TG 18:2_37:0

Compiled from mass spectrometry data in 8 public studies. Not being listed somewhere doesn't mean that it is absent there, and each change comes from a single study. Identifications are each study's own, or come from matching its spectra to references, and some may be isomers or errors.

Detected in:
  blood plasma (Homo sapiens): 3 studies
  blood serum (Homo sapiens): 1 study
  umbilical cord blood plasma (Homo sapiens): 1 study
  A549 cells (Homo sapiens): 1 study
  liver (Mus musculus): 1 study

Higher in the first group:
  bone marrow-derived macrophages from male C57BL/6J mice; TLR3 ligand (48 h) vs no ligand, both preloaded with acetylated LDL: 3.7x (n=4)
  bone marrow-derived macrophages from male C57BL/6J mice; TLR4 ligand (48 h) vs no ligand, both preloaded with acetylated LDL: 7.9x (n=4)
  bone marrow-derived macrophages from male C57BL/6J mice; TLR7 ligand (48 h) vs no ligand, both preloaded with acetylated LDL: 5.9x (n=4)
  bone marrow-derived macrophages from male C57BL/6J mice; TLR9 ligand (48 h) vs no ligand, both preloaded with acetylated LDL: 1.6x (n=4)

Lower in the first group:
  liver of adult male mice; chronic 10% CCl4 vs olive oil control: 2.4x (n=6)